# Protein changes in seedless oil palm (Elaeis guineensis) mesocarp between 125 and 185 days after pollination (1 to 245 of 3923)

Mesocarp of a seedless oil palm was compared between 185 and 125 days after pollination, as the fruit flesh approaches maturity and fills with oil. During this phase the tissue loses its green photosynthetic character. It also starts the cell-wall remodelling that accompanies fruit ripening.

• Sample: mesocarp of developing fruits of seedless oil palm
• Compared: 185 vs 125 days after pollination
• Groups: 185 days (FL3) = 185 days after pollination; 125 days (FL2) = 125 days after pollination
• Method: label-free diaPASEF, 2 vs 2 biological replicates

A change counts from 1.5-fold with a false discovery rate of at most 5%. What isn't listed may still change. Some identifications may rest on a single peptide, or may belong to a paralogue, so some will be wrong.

Of 8521 proteins compared, 2024 were higher and 1899 lower in “185 days (FL3)” than in “125 days (FL2)”.

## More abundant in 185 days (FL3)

| gene or accession | description | fold | replicates agreeing |
| --- | --- | --- | --- |
| ncbi_105036954 | XP_010910973.2 laccase-6-like, partial | 110-fold | 2/2 |
| ncbi_105035858 | XP_010909866.1 alpha-galactosidase isoform X1 | 86-fold | 2/2 |
| ncbi_105036701 | XP_010910747.1 pathogenesis-related protein 1 | 75-fold | 2/2 |
| ncbi_105041092 | XP_010916195.1 21 kDa protein | 67-fold | 2/2 |
| ncbi_105057434 | XP_010938341.1 pathogenesis-related protein 1 | 64-fold | 2/2 |
| ncbi_105057430 | XP_010938338.1 pathogenesis-related protein 1-like isoform X2 | 62-fold | 2/2 |
| ncbi_105048815 | XP_010926571.1 EG45-like domain containing protein | 59-fold | 2/2 |
| ncbi_105057431 | XP_010938339.1 pathogenesis-related protein 1 | 47-fold | 2/2 |
| ncbi_105037726 | XP_010911660.1 cytochrome P450 71A1 | 47-fold | 2/2 |
| ncbi_105044187 | XP_010920301.1 peroxygenase | 38-fold | 2/2 |
| ncbi_105039092 | XP_010913394.1 1-aminocyclopropane-1-carboxylate oxidase 3 | 38-fold | 2/2 |
| ncbi_105044163 | XP_010920274.1 ATP sulfurylase 2 | 35-fold | 2/2 |
| ncbi_105059288 | XP_010940833.1 granule-bound starch synthase 1, chloroplastic/amyloplastic | 32-fold | 2/2 |
| ncbi_105037941 | XP_010911879.1 subtilisin-like protease SBT3.14 | 29-fold | 2/2 |
| ncbi_105038393 | XP_010912493.1 fructose-bisphosphate aldolase, chloroplastic | 28-fold | 2/2 |
| ncbi_105045348 | XP_010921894.1 glucan endo-1,3-beta-glucosidase | 23-fold | 2/2 |
| ncbi_105042507 | XP_010918053.2 ubiquinol oxidase 2, mitochondrial | 22-fold | 2/2 |
| ncbi_105040940 | XP_029119167.1 nicotianamine aminotransferase A isoform X1 | 20-fold | 2/2 |
| ncbi_105059056 | XP_010940509.1 serine carboxypeptidase-like 51 isoform X1 | 19-fold | 2/2 |
| ncbi_105046400 | XP_010923278.1 aspartic proteinase-like protein 2 | 17-fold | 2/2 |
| ncbi_105060488 | XP_010942522.1 glucose-1-phosphate adenylyltransferase small subunit, chloroplastic/amyloplastic | 17-fold | 2/2 |
| ncbi_105058215 | XP_010939376.1 RHOMBOID-like protein 10, chloroplastic isoform X1 | 16-fold | 2/2 |
| ncbi_105056320 | XP_010936784.1 cysteine-rich and transmembrane domain-containing protein B | 16-fold | 2/2 |
| ncbi_105044789 | XP_010921101.1 peroxidase 4 | 15-fold | 2/2 |
| ncbi_105044395 | XP_010920576.1 expansin-A4 | 15-fold | 2/2 |
| ncbi_105044913 | XP_010921302.1 expansin-A10 | 14-fold | 2/2 |
| ncbi_105060163 | XP_010942074.1 phospholipase D alpha 1 | 14-fold | 2/2 |
| ncbi_105041245 | XP_010916426.1 plastidic glucose transporter 4 isoform X1 | 14-fold | 2/2 |
| ncbi_105049941 | XP_010928050.1 protein transport protein SFT2 | 14-fold | 2/2 |
| ncbi_105051169 | XP_010929781.1 norbelladine 4'-O-methyltransferase | 13-fold | 2/2 |
| ncbi_105033875 | XP_010907142.1 probable purple acid phosphatase 20 | 13-fold | 2/2 |
| ncbi_105056650 | XP_010937221.1 15-cis-phytoene desaturase, chloroplastic/chromoplastic isoform X1 | 13-fold | 2/2 |
| ncbi_105052637 | XP_010931815.1 glucose-6-phosphate/phosphate translocator 2, chloroplastic | 12-fold | 2/2 |
| ncbi_105052510 | XP_010931643.1 stress-related protein | 12-fold | 2/2 |
| ncbi_105053936 | XP_010933586.1 uncharacterized protein LOC105053936 | 12-fold | 2/2 |
| ncbi_105035673 | XP_010909614.2 pentatricopeptide repeat-containing protein At1g02060, chloroplastic | 12-fold | 2/2 |
| ncbi_105043756 | XP_019705665.1 monooxygenase 2 | 12-fold | 2/2 |
| ncbi_105041751 | XP_010917068.2 expansin-A10-like isoform X1 | 12-fold | 2/2 |
| ncbi_105034557 | XP_010908072.2 LOW QUALITY PROTEIN: phosphoenolpyruvate carboxykinase (ATP)-like | 12-fold | 2/2 |
| ncbi_105037799 | XP_010911724.1 putative germin-like protein 2-1 | 11-fold | 2/2 |
| ncbi_105033295 | XP_010906334.1 bifunctional dihydroflavonol 4-reductase/flavanone 4-reductase | 11-fold | 2/2 |
| ncbi_105037638 | XP_010911581.1 hevamine-A | 11-fold | 2/2 |
| ncbi_105052443 | XP_010931548.1 cysteine proteinase inhibitor 12 | 11-fold | 2/2 |
| ncbi_105053698 | XP_010933258.1 aspartic proteinase-like protein 2 | 10-fold | 2/2 |
| ncbi_105056486 | XP_010937006.1 peroxidase 15 | 10-fold | 2/2 |
| ncbi_105053162 | XP_010932521.2 LOW QUALITY PROTEIN: receptor protein kinase TMK1-like | 10-fold | 2/2 |
| ncbi_105045266 | XP_010921787.1 probable esterase PIR7A | 10-fold | 2/2 |
| ncbi_105048962 | XP_010926766.1 polyphenol oxidase, chloroplastic | 10-fold | 2/2 |
| ncbi_105050654 | XP_010929058.1 protein ACTIVITY OF BC1 COMPLEX KINASE 7, chloroplastic | 10-fold | 2/2 |
| ncbi_105036204 | XP_010910272.1 phosphoglucan, water dikinase, chloroplastic | 9.8-fold | 2/2 |
| ncbi_105060547 | XP_010942614.1 dicarboxylate transporter 2.1, chloroplastic | 9.7-fold | 2/2 |
| ncbi_105039639 | XP_010914155.1 ribulose bisphosphate carboxylase small chain clone 512 | 9.6-fold | 2/2 |
| ncbi_105051058 | XP_010929635.1 GEM-like protein 5 | 9.5-fold | 2/2 |
| ncbi_105046355 | XP_010923226.1 phosphoenolpyruvate/phosphate translocator 1, chloroplastic | 9.5-fold | 2/2 |
| ncbi_105033990 | XP_010907304.1 peroxisomal (S)-2-hydroxy-acid oxidase | 9-fold | 2/2 |
| ncbi_105038936 | XP_029118537.1 ADP,ATP carrier protein 1, mitochondrial isoform X1 | 8.8-fold | 2/2 |
| ncbi_105037369 | XP_010911347.1 cytochrome P450 71A1 | 8.7-fold | 2/2 |
| ncbi_105060311 | XP_019701280.1 protein ACTIVITY OF BC1 COMPLEX KINASE 7, chloroplastic-like | 8.7-fold | 2/2 |
| ncbi_105049266 | XP_019707279.2 cycloartenol Synthase-like | 8.7-fold | 2/2 |
| ncbi_105040520 | XP_010915379.1 hexokinase-2 | 8.5-fold | 2/2 |
| ncbi_105034923 | XP_010908559.2 uncharacterized acetyltransferase At3g50280 | 8.5-fold | 2/2 |

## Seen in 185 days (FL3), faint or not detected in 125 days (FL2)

| gene or accession | protein | replicates detected |
| --- | --- | --- |
| ncbi_105054330 | XP_029123115.1 oleosin 16 kDa | 2/2 |
| ncbi_105034919 | XP_010908556.1 polygalacturonase | 2/2 |
| ncbi_105046381 | XP_019706153.1 laccase-6 | 2/2 |
| ncbi_105060420 | XP_010942403.1 NDR1/HIN1-like protein 10 | 2/2 |
| ncbi_105039030 | XP_010913303.2 aspartyl protease family protein At5g10770-like | 2/2 |
| ncbi_105039280 | XP_010913688.1 endoglucanase 6 | 2/2 |
| ncbi_105036904 | XP_010910928.1 polyphenol oxidase, chloroplastic | 2/2 |
| ncbi_105047747 | XP_010925110.1 palmitoyl-acyl carrier protein thioesterase, chloroplastic | 2/2 |
| ncbi_105046309 | XP_010923172.3 laccase-25 | 2/2 |
| ncbi_105040704 | XP_010915660.1 endoglucanase 19 | 2/2 |
| ncbi_105043407 | XP_010919241.1 probable methyltransferase PMT15 | 2/2 |
| ncbi_105060616 | XP_029116385.1 protein ACTIVITY OF BC1 COMPLEX KINASE 7, chloroplastic | 2/2 |
| ncbi_105037188 | XP_010911182.1 putative germin-like protein 2-1 | 2/2 |
| ncbi_105053001 | XP_019709009.1 uncharacterized protein LOC105053001 isoform X1 | 2/2 |
| ncbi_105051171 | XP_019708220.2 norbelladine 4'-O-methyltransferase | 2/2 |
| ncbi_105051361 | XP_010930055.1 uncharacterized protein LOC105051361 | 2/2 |
| ncbi_105054484 | XP_010934315.1 germin-like protein 3-8 | 2/2 |
| ncbi_105054659 | XP_010934533.1 GDP-mannose 4,6 dehydratase 1 | 2/2 |
| ncbi_105046049 | XP_010922838.1 ethanolamine-phosphate cytidylyltransferase | 2/2 |
| ncbi_105034480 | XP_029117478.1 protein root UVB sensitive 5 isoform X1 | 2/2 |
| ncbi_105053153 | XP_029122865.1 flavonoid 3',5'-hydroxylase-like | 2/2 |
| ncbi_105047182 | XP_010924297.1 glucose-1-phosphate adenylyltransferase large subunit 1 | 2/2 |
| ncbi_105053636 | XP_010933189.1 thaumatin-like protein 1b | 2/2 |
| ncbi_105034670 | XP_010908211.1 uncharacterized protein LOC105034670 isoform X1 | 2/2 |
| ncbi_105035781 | XP_010909780.1 phenylalanine ammonia-lyase | 2/2 |
| ncbi_105052147 | XP_010931158.1 laccase-7 | 2/2 |
| ncbi_105054494 | XP_010934325.1 oxalate oxidase 1 | 2/2 |
| ncbi_105033627 | XP_010906802.1 probable arabinose 5-phosphate isomerase | 2/2 |
| ncbi_105036921 | XP_010910945.2 chalcone synthase, partial | 2/2 |
| ncbi_105041939 | XP_019704990.1 7-deoxyloganetin glucosyltransferase | 2/2 |
| ncbi_105047709 | XP_010925057.1 alpha-amylase 3, chloroplastic | 2/2 |
| ncbi_105034705 | XP_010908261.1 cysteine-rich repeat secretory protein 55 | 2/2 |
| ncbi_105056652 | XP_010937229.1 ATPase 10, plasma membrane-type isoform X1 | 2/2 |
| ncbi_105056602 | XP_010937158.1 extracellular ribonuclease LE | 2/2 |
| ncbi_105032553 | XP_010905322.1 1-aminocyclopropane-1-carboxylate oxidase | 2/2 |
| ncbi_105043190 | XP_010918948.1 membrane protein PM19L isoform X1 | 2/2 |
| ncbi_105053170 | XP_010932530.1 LOW QUALITY PROTEIN: vacuolar iron transporter 1.1 | 2/2 |
| ncbi_105040139 | XP_010914841.1 glucose-1-phosphate adenylyltransferase large subunit 4, chloroplastic/amyloplastic isoform X1 | 2/2 |
| ncbi_105034965 | XP_010908632.1 probable glutathione S-transferase | 2/2 |
| ncbi_105045493 | XP_010922089.1 flavonoid 3',5'-hydroxylase 1 | 2/2 |
| ncbi_109506509 | XP_019709863.1 uncharacterized protein LOC109506509 | 2/2 |
| ncbi_105056802 | XP_010937418.1 7-deoxyloganetin glucosyltransferase isoform X1 | 2/2 |
| ncbi_105040597 | XP_010915491.2 peroxidase P7-like isoform X2 | 2/2 |
| ncbi_105057436 | XP_010938343.1 pathogenesis-related protein 1 | 2/2 |
| ncbi_105042275 | XP_010917713.1 uncharacterized protein LOC105042275 | 2/2 |
| ncbi_105035851 | XP_010909861.1 uclacyanin-2 | 2/2 |
| ncbi_105047029 | XP_010924109.1 farnesyl pyrophosphate synthase 1 isoform X1 | 2/2 |
| ncbi_105042294 | XP_010917736.1 late embryogenesis abundant protein D-34 | 2/2 |
| ncbi_105055673 | XP_010935894.2 phenylalanine ammonia-lyase | 2/2 |
| ncbi_105054530 | XP_010934368.1 phosphoenolpyruvate carboxykinase (ATP) | 2/2 |
| ncbi_105056882 | XP_019706780.1 polygalacturonase-like | 2/2 |
| ncbi_105052532 | XP_010931672.1 glycine-rich cell wall structural protein 1-like | 2/2 |
| ncbi_105055741 | XP_010936005.1 chitinase 2-like | 2/2 |
| ncbi_105056801 | XP_010937416.1 7-deoxyloganetin glucosyltransferase | 2/2 |
| ncbi_105051627 | XP_019708357.2 two-component response regulator ORR41-like | 2/2 |
| ncbi_105044837 | XP_029120344.1 uncharacterized protein LOC105044837 | 2/2 |
| ncbi_105056269 | XP_010936708.1 pantothenate kinase 2 | 2/2 |
| ncbi_105059828 | XP_010941586.2 probable UDP-arabinose 4-epimerase 3 isoform X1 | 2/2 |
| ncbi_105047635 | XP_029121560.1 probable transmembrane ascorbate ferrireductase 2 | 2/2 |
| ncbi_105032903 | XP_019702039.1 cinnamoyl-CoA reductase 1 isoform X1 | 2/2 |
| ncbi_105049536 | XP_010927509.1 probable isoaspartyl peptidase/L-asparaginase 2 | 2/2 |

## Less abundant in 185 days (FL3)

| id | protein name | fold | replicates agreeing |
| --- | --- | --- | --- |
| ncbi_105032174 | XP_010904844.1 chlorophyll a-b binding protein of LHCII type 1 | 180-fold | 2/2 |
| ncbi_105055699 | XP_010935934.1 uncharacterized protein LOC105055699 | 59-fold | 2/2 |
| ncbi_105058599 | XP_010939872.1 peroxiredoxin Q, chloroplastic | 56-fold | 2/2 |
| ncbi_105033267 | XP_010906298.3 subtilisin-like protease SBT1.2, partial | 49-fold | 2/2 |
| ncbi_105033131 | XP_010906112.1 thaumatin-like protein 1 | 48-fold | 2/2 |
| ncbi_105047072 | XP_010924166.1 oxygen-evolving enhancer protein 1, chloroplastic | 40-fold | 2/2 |
| ncbi_105037772 | XP_010911698.1 subtilisin-like protease SBT1.7 | 32-fold | 2/2 |
| ncbi_105040382 | XP_010915174.1 17.1 kDa class II heat shock protein | 30-fold | 2/2 |
| ncbi_105048620 | XP_010926280.1 annexin D2 | 29-fold | 2/2 |
| ncbi_105047772 | XP_010925147.1 subtilisin-like protease SBT1.7 | 27-fold | 2/2 |
| ncbi_105048206 | XP_010925743.1 50S ribosomal protein L12, chloroplastic | 26-fold | 2/2 |
| ncbi_105051744 | XP_010930636.1 psbP domain-containing protein 4, chloroplastic | 26-fold | 2/2 |
| ncbi_105042707 | XP_010918304.1 small heat shock protein, chloroplastic | 23-fold | 2/2 |
| ncbi_105037281 | XP_010925147.1 subtilisin-like protease SBT1.7 | 22-fold | 2/2 |
| ncbi_105044287 | XP_010920409.1 uncharacterized protein LOC105044287 | 21-fold | 2/2 |
| ncbi_105049339 | XP_010927263.2 7-deoxyloganetin glucosyltransferase | 21-fold | 2/2 |
| ncbi_105043039 | XP_029117373.1 uncharacterized protein LOC105043039 | 20-fold | 2/2 |
| ncbi_105041427 | XP_010916702.1 uncharacterized protein LOC105041427 | 20-fold | 2/2 |
| ncbi_105044288 | XP_010920410.1 23 kDa jasmonate-induced protein | 19-fold | 2/2 |
| ncbi_105050571 | XP_010928956.1 heme-binding-like protein At3g10130, chloroplastic | 19-fold | 2/2 |
| ncbi_105061550 | XP_010943940.3 BURP domain-containing protein 6 | 18-fold | 2/2 |
| ncbi_105042860 | XP_010918506.1 probable galacturonosyltransferase-like 3 | 18-fold | 2/2 |
| ncbi_105036879 | XP_010910904.2 subtilisin-like protease SBT1.7 | 18-fold | 2/2 |
| ncbi_105042924 | XP_010918595.1 probable calcium-binding protein CML29 | 17-fold | 2/2 |
| ncbi_105056781 | XP_019709924.1 small heat shock protein, chloroplastic isoform X1 | 15-fold | 2/2 |
| ncbi_105043923 | XP_010919953.1 subtilisin-like protease SBT1.7 | 15-fold | 2/2 |
| ncbi_105045057 | XP_010921519.1 uncharacterized protein LOC105045057 | 14-fold | 2/2 |
| ncbi_105047941 | XP_010925395.1 17.3 kDa class II heat shock protein | 14-fold | 2/2 |
| ncbi_105048820 | XP_010926579.1 29 kDa ribonucleoprotein A, chloroplastic | 14-fold | 2/2 |
| ncbi_105059301 | XP_010940856.1 uncharacterized protein LOC105059301 | 14-fold | 2/2 |
| ncbi_105055911 | XP_010936237.1 tubulin alpha chain | 13-fold | 2/2 |
| ncbi_105045220 | XP_010921717.1 superoxide dismutase | 12-fold | 2/2 |
| ncbi_105055118 | XP_010935142.3 LOW QUALITY PROTEIN: basic blue protein | 12-fold | 2/2 |
| ncbi_105055010 | XP_010934999.1 glycine cleavage system H protein 3, mitochondrial | 12-fold | 2/2 |
| ncbi_105047004 | XP_010924068.1 photosystem II repair protein PSB27-H1, chloroplastic | 12-fold | 2/2 |
| ncbi_105054463 | XP_010934275.1 F-box protein At3g58530 | 11-fold | 2/2 |
| ncbi_105033023 | XP_010905956.1 ATP synthase subunit delta, chloroplastic | 11-fold | 2/2 |
| ncbi_105042875 | XP_010918528.1 salutaridine reductase isoform X1 | 11-fold | 2/2 |
| ncbi_105042312 | XP_010917767.1 BURP domain-containing protein 6 | 10-fold | 2/2 |
| ncbi_105048549 | XP_010926191.1 uncharacterized protein LOC105048549 | 10-fold | 2/2 |
| ncbi_105035646 | XP_010909570.1 uncharacterized protein At4g14100 | 10-fold | 2/2 |
| ncbi_105054100 | XP_010933825.1 calcium-binding protein KIC | 10-fold | 2/2 |
| ncbi_105052694 | XP_010931906.1 double-strand break repair protein MRE11 isoform X1 | 9.9-fold | 2/2 |
| ncbi_105061115 | XP_010943376.2 subtilisin-like protease SBT1.2 | 9.7-fold | 2/2 |
| ncbi_105050712 | XP_010929132.1 temperature-induced lipocalin-1 | 9.6-fold | 2/2 |
| ncbi_105053549 | XP_010933064.1 thylakoid lumenal 29 kDa protein, chloroplastic isoform X1 | 9.5-fold | 2/2 |
| ncbi_105049872 | XP_029122573.1 cytochrome b6-f complex iron-sulfur subunit, chloroplastic | 9.4-fold | 2/2 |
| ncbi_105040256 | XP_010915013.1 subtilisin-like protease SBT1.7 | 9.4-fold | 2/2 |
| ncbi_105035941 | XP_010909959.1 thylakoid lumenal 16.5 kDa protein, chloroplastic isoform X1 | 9.2-fold | 2/2 |
| ncbi_105056598 | XP_029123817.1 subtilisin-like protease SBT1.2 | 9.1-fold | 2/2 |
| ncbi_105059621 | XP_010941294.1 glycine-rich protein 2 | 8.8-fold | 2/2 |
| ncbi_105041056 | XP_010916149.1 zinc finger protein VAR3, chloroplastic | 8.6-fold | 2/2 |
| ncbi_105061111 | XP_010943371.1 subtilisin-like protease SBT1.2 | 8.6-fold | 2/2 |
| ncbi_105036892 | XP_019703261.1 uncharacterized protein LOC105036892 isoform X1 | 8.3-fold | 2/2 |
| ncbi_105044895 | XP_010921279.1 uncharacterized protein At5g39570 | 8.2-fold | 2/2 |
| ncbi_105057551 | XP_029124043.1 universal stress protein PHOS34 | 8.2-fold | 2/2 |
| ncbi_105036425 | XP_010910495.1 putative UDP-rhamnose:rhamnosyltransferase 1 | 8.2-fold | 2/2 |
| ncbi_105041223 | XP_010916393.1 endonuclease 4 | 8.1-fold | 2/2 |
| ncbi_105046234 | XP_029120746.1 high mobility group B protein 1 | 8-fold | 2/2 |
| ncbi_105048763 | XP_010926512.1 uncharacterized protein LOC105048763 isoform X1 | 7.8-fold | 2/2 |
| ncbi_105038844 | XP_010913060.1 photosystem I reaction center subunit XI, chloroplastic | 7.8-fold | 2/2 |

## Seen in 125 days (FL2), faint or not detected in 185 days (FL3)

| id | description | replicates detected |
| --- | --- | --- |
| ncbi_105058208 | XP_010939369.1 transcription termination factor MTERF6, chloroplastic/mitochondrial | 2/2 |
| ncbi_105051572 | XP_010930383.1 chlorophyll a-b binding protein CP26, chloroplastic | 2/2 |
| ncbi_105042708 | XP_010918305.1 small heat shock protein, chloroplastic | 2/2 |
| ncbi_105046981 | XP_010924043.1 chlorophyll a-b binding protein CP29.2, chloroplastic | 2/2 |
| ncbi_12079462 | YP_006073100.1 photosystem II CP43 chlorophyll apoprotein | 2/2 |
| ncbi_105041272 | XP_010916467.1 uncharacterized protein LOC105041272 | 2/2 |
| ncbi_105036952 | XP_010910970.1 small heat shock protein, chloroplastic | 2/2 |
| ncbi_105060861 | XP_010943013.1 probable carboxylesterase 12 | 2/2 |
| ncbi_105032043 | XP_019701706.1 oxygen-evolving enhancer protein 2, chloroplastic | 2/2 |
| ncbi_105041203 | XP_010916368.1 ribulose bisphosphate carboxylase small chain, chloroplastic | 2/2 |
| ncbi_105046752 | XP_029120880.1 LOW QUALITY PROTEIN: photosystem I reaction center subunit III, chloroplastic | 2/2 |
| ncbi_105041257 | XP_010916441.1 16.9 kDa class I heat shock protein 2 | 2/2 |
| ncbi_105044336 | XP_010920490.1 mannose-specific lectin | 2/2 |
| ncbi_105052408 | XP_010931512.1 oxygen-evolving enhancer protein 3-2, chloroplastic | 2/2 |
| ncbi_105033408 | XP_010906487.1 chlorophyll a-b binding protein 6, chloroplastic | 2/2 |
| ncbi_105055554 | XP_010935694.1 early light-induced protein 1, chloroplastic isoform X1 | 2/2 |
| ncbi_105038573 | XP_010912722.1 22.0 kDa class IV heat shock protein | 2/2 |
| ncbi_105032321 | XP_010905042.1 chlorophyll a-b binding protein 13, chloroplastic | 2/2 |
| ncbi_105048687 | XP_010926397.1 chlorophyll a-b binding protein of LHCII type 1 | 2/2 |
| ncbi_105041260 | XP_010916445.1 16.9 kDa class I heat shock protein 2 | 2/2 |
| ncbi_105046587 | XP_029120827.1 early light-induced protein 1, chloroplastic isoform X1 | 2/2 |
| ncbi_105036218 | XP_010910285.1 serine carboxypeptidase-like 35 | 2/2 |
| ncbi_105046700 | XP_010923661.1 photosystem I reaction center subunit psaK, chloroplastic | 2/2 |
| ncbi_105058393 | XP_010939618.1 chlorophyll a-b binding protein CP24 10A, chloroplastic | 2/2 |
| ncbi_105033747 | XP_010906959.1 oxygen-evolving enhancer protein 2, chloroplastic | 2/2 |
| ncbi_105050039 | XP_010928197.1 photosystem I reaction center subunit V, chloroplastic | 2/2 |
| ncbi_12079476 | YP_006073130.1 photosystem II CP47 chlorophyll apoprotein | 2/2 |
| ncbi_105049730 | XP_010927772.1 light-regulated protein, chloroplastic | 2/2 |
| ncbi_105040716 | XP_010915675.1 rhodanese-like domain-containing protein 4, chloroplastic | 2/2 |
| ncbi_105044241 | XP_010920369.1 photosystem I reaction center subunit VI, chloroplastic | 2/2 |
| ncbi_105055013 | XP_010935005.1 photosystem I reaction center subunit II, chloroplastic | 2/2 |
| ncbi_105056599 | XP_010937155.3 subtilisin-like protease SBT1.2 | 2/2 |
| ncbi_105037935 | XP_010911871.1 photosystem II 22 kDa protein, chloroplastic | 2/2 |
| ncbi_105044074 | XP_010920172.1 trans-resveratrol di-O-methyltransferase | 2/2 |
| ncbi_105038508 | XP_010912634.1 dirigent protein 2 | 2/2 |
| ncbi_105033803 | XP_010907028.1 UDP-glycosyltransferase 86A1 | 2/2 |
| ncbi_105048443 | XP_010926048.1 uncharacterized protein LOC105048443 | 2/2 |
| ncbi_105052515 | XP_010931648.1 kinesin-like protein KIN-13A | 2/2 |
| ncbi_105060891 | XP_010943051.1 alpha-amylase isozyme 3D | 2/2 |
| ncbi_105044080 | XP_019705398.1 ferredoxin--NADP reductase, leaf isozyme, chloroplastic | 2/2 |
| ncbi_105046370 | XP_010923239.1 ribulose bisphosphate carboxylase/oxygenase activase 2, chloroplastic isoform X1 | 2/2 |
| ncbi_105039517 | XP_010913989.1 chlorophyll a-b binding protein 8, chloroplastic | 2/2 |
| ncbi_105042291 | XP_010917733.1 uncharacterized protein LOC105042291 | 2/2 |
| ncbi_105034997 | XP_010908676.1 alpha-humulene synthase isoform X1 | 2/2 |
| ncbi_105054179 | XP_019705670.1 uncharacterized protein At4g38062 | 2/2 |
| ncbi_105043122 | XP_010918840.1 photosystem I reaction center subunit IV B, chloroplastic | 2/2 |
| ncbi_105047471 | XP_010924703.1 probable LRR receptor-like serine/threonine-protein kinase At1g53430 isoform X1 | 2/2 |
| ncbi_105036918 | XP_010910942.1 chlorophyll a-b binding protein CP26, chloroplastic | 2/2 |
| ncbi_105056620 | XP_010937179.1 chlorophyll a-b binding protein 4, chloroplastic | 2/2 |
| ncbi_105040891 | XP_010915937.1 uncharacterized protein LOC105040891 isoform X1 | 2/2 |
| ncbi_105035084 | XP_010908796.1 chlorophyll a-b binding protein 5, chloroplastic | 2/2 |
| ncbi_105042730 | XP_010918334.1 uncharacterized protein LOC105042730 | 2/2 |
| ncbi_109505632 | XP_019704716.1 non-specific lipid-transfer protein 2 | 2/2 |
| ncbi_105032994 | XP_010905907.1 chlorophyll a-b binding protein CP24 10A, chloroplastic-like | 2/2 |
| ncbi_105041259 | XP_010916443.1 17.6 kDa class I heat shock protein | 2/2 |
| ncbi_105033976 | XP_010907278.2 26.5 kDa heat shock protein, mitochondrial | 2/2 |
| ncbi_105053415 | XP_010932850.1 cyclin-A2-1 | 2/2 |
| ncbi_105056277 | XP_010936719.1 scopoletin glucosyltransferase | 2/2 |
| ncbi_105046280 | XP_010923134.1 sedoheptulose-1,7-bisphosphatase, chloroplastic isoform X1 | 2/2 |
| ncbi_105059178 | XP_010940712.1 28 kDa ribonucleoprotein, chloroplastic isoform X1 | 2/2 |
| ncbi_105053206 | XP_010932593.1 HMG-Y-related protein A | 2/2 |
| ncbi_105037272 | XP_010911260.1 chlorophyll a-b binding protein CP26, chloroplastic-like | 2/2 |

Chloroplast photosynthetic proteins drop sharply or are not detected at 185 days. These include light-harvesting complex proteins, oxygen-evolving enhancer proteins, a photosystem II CP43 apoprotein and the Rubisco small chain. Rising proteins include the oil-body protein oleosin 16 kDa, palmitoyl-ACP thioesterase and phospholipase D alpha 1. Cell-wall-remodelling proteins such as expansins, endoglucanases and polygalacturonase also rise, as do laccases and several pathogenesis-related protein 1 forms.